== Homo sapiens TCEANC2 (Transcription elongation factor A N-terminal and central domain-containing protein 2) [Q96MN5] ==

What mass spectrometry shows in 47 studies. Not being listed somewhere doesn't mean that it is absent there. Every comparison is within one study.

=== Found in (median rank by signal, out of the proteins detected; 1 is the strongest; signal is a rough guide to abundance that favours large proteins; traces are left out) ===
  HPAC cells: rank 2800 of 6100 (1 study)
  Merkel cell carcinoma xenograft tumor (Homo sapiens with Mus musculus): rank 3800 of 11000 (1 study)
  T-ALL cells: rank 3800 of 7500 (1 study)
  PANC-1 cells: rank 3500 of 5900 (1 study)
  Jurkat cells: rank 4100 of 7500 (3 studies, 3900 to 6300)
  SK-MEL-147 cells: rank 4300 of 8000 (1 study)
  Ishikawa cells: rank 4000 of 6800 (1 study)
  Ramos cells: rank 4200 of 6800 (1 study)
  HEK293 Flp-In cells: rank 4800 of 8400 (1 study)
  LPS141 cells: rank 4800 of 8200 (1 study)
  K029A cells: rank 4200 of 6300 (1 study)
  HEK293T cells: rank 4700 of 7400 (4 studies, 4200 to 5600)
  MIA PaCa-2 cells: rank 4800 of 7000 (1 study)
  SK-MEL-2 cells: rank 5300 of 8000 (1 study)
  Flp-In T-REx 293 cells: rank 5400 of 8300 (1 study)
  D283 Med cells: rank 5800 of 9600 (1 study)
  SEM cells: rank 5400 of 8100 (1 study)
  NALM-6 cells: rank 5400 of 8100 (1 study)
  NCI-H660 cells: rank 5900 of 9500 (1 study)
  CD4+ T cells: rank 5300 of 7700 (1 study)
  HMC3 cells: rank 5700 of 8200 (1 study)
  HEK293 cells: rank 6000 of 8700 (1 study)
  lymphoma cell lines: rank 6200 of 9100 (1 study)
  iPSC-derived cardiomyocytes: rank 7100 of 11000 (1 study)
  MDA-MB-468 cells: rank 7300 of 11000 (1 study)
  Huh7 cells: rank 7400 of 11000 (1 study)

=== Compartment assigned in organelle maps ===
  nucleus: NCI-H2009 cells, NCI-H727 cells, HEK293 cells
  high-density nucleosol, including ribosome: MCF7 cells, NCI-H322 cells, U251 cells

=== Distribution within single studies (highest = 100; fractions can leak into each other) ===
  HCC70 cells 100, HCC1187 cells 69, HCC1569 cells 63, MCF7 cells 60, down to HCC1954 cells 52
  HPAC cells 100, PANC-1 cells 61, Panc 10.05 cells 39, MIA PaCa-2 cells 3
  fractions of neural stem cells: nucleus 100, whole 54, cytosol 46

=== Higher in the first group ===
  human ASC/TERT1 adipose-derived mesenchymal stem cells carrying an empty vector | osteogenic induction for 14 days vs growth medium (day 0), mock control cells | 2.3x (n=3)
  human HT-1080 cells | NCGC-6782 (1 µM, 24 h) vs DMSO | 1.9x (n=4)
  human KOLF2.1J iPSCs differentiated into neurons in culture | day 3 of neuronal differentiation vs undifferentiated iPSCs | 2.1x (n=5)
  lysosomes isolated by Lyso-IP from human K562 CRISPRi cells (total lysosomal extract) | MYLIP knockdown vs non-targeting control | 1.4x (n=3)
  early-stage non-small cell lung cancer tumours | large cell neuroendocrine carcinoma vs adenocarcinoma | 1.7x (n=10)
  human PSN1 pancreatic cancer cells | JNJ-64619178 plus indisulam (96 h) vs DMSO | 1.6x (n=8)
  human SH-SY5Y neuroblastoma cells | differentiated vs undifferentiated, wild type | 3.4x (n=3)

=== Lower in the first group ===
  cultured human cells (FamC set) | Torin plus ATR inhibitor vs Torin alone | 1.3x (n=4)
  embryoid bodies differentiated from human H9 embryonic stem cells vs human H9 embryonic stem cells | embryoid body differentiation vs undifferentiated stem cells | 1.4x (n=3)
  embryoid bodies differentiated from human HS980 embryonic stem cells vs human HS980 embryonic stem cells | embryoid body differentiation vs undifferentiated stem cells | 2x (n=3)
  human Huh7 hepatoma cells | 10 mM FAC vs untreated | 1.6x (n=4)
  human Huh7 hepatoma cells | 10 mM FAC with copper vs untreated | 1.6x (n=4)
  human KOLF2.1J iPSCs differentiated into neurons in culture | day 7 of neuronal differentiation vs undifferentiated iPSCs | 1.8x (n=5)
  chronically BRAF-inhibitor adapted human K029A melanoma cells | pitavastatin (24 h) vs DMSO, in LacZ-expressing cells | 1.4x (n=3)
  lysosomes isolated by Lyso-IP from human K562 CRISPRi cells (total lysosomal extract) | ATP6V1E1 knockdown vs non-targeting control | 2.3x (n=3)
  human NCI-H1944 lung adenocarcinoma cells | IFN-γ (48 h) vs no IFN-γ, both with negative control siRNA | 1.4x (n=3)
  human PANC-1 pancreatic carcinoma cells | vvDD-IL2 vaccinia virus infection vs mock | 1.4x (n=4)
  human PANC-1 pancreatic cancer cells | PRLX-93936 (500 nM, 10 h) vs DMSO | 2.8x (n=3)
  human SW1222 colorectal cancer cells | acidic pH 6.4 vs pH 7.4, both in hypoxia | 1.8x (n=3)
  human VL-17A cells (HepG2 derivative overexpressing alcohol dehydrogenase and CYP2E1) | 100 mM ethanol for 48 h vs untreated | 1.7x (n=5)

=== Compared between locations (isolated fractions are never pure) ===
  Homo sapiens CD4+ T cells | nucleus vs cytosol, resting cells | 2.1x higher (n=3)
  human neural stem cells | nucleus vs whole cell input | 1.8x higher (n=4)
  human neural stem cells | nucleus vs cytosol | 2.1x higher (n=4)

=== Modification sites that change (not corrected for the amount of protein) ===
  S14 phosphorylation (Q96MN5): human BL-2 Burkitt lymphoma cells | 30 min anti-IgM stimulation vs unstimulated, both with DMSO solvent | 1.3x lower (n=2)
  S14 phosphorylation (Q96MN5): human NCI-H358 lung cancer cells | MRTX1257 (24 h) vs DMSO | 1.8x lower (n=4)
  S14 phosphorylation (Q96MN5): human MIA PaCa-2 pancreatic cancer cells | MRTX1257 (24 h) vs DMSO | 2.3x lower (n=4)
  S14 phosphorylation (Q96MN5): human PANC-1 pancreatic carcinoma cells | vvDD-IL2 vaccinia virus infection vs mock | 1.6x lower (n=4)